Ribosome biogenesis protein BRX1 (NCU01524) in Neurospora crassa [Q1K5J6]

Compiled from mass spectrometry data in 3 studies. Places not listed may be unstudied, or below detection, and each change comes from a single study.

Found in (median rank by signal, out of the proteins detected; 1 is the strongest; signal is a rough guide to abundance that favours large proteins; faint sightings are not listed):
cultured cells | rank 1200 of 3200 (2 studies, 740 to 1600)
mycelium | rank 1300 of 3600 (1 study)
conidia | rank 1700 of 3600 (1 study)